# QTRT1 – Queuine tRNA-ribosyltransferase catalytic subunit 1 in Equus caballus

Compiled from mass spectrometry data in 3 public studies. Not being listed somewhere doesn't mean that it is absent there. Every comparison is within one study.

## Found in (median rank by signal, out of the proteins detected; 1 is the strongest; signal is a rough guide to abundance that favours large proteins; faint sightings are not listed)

- right atrium	#1500 of 3000 (1 study)
- left atrium	#1800 of 3100 (1 study)
- left ventricle	#1700 of 2700 (1 study)
- articular cartilage	#1800 of 3000 (1 study)
- superficial digital flexor tendon	#3200 of 4600 (1 study)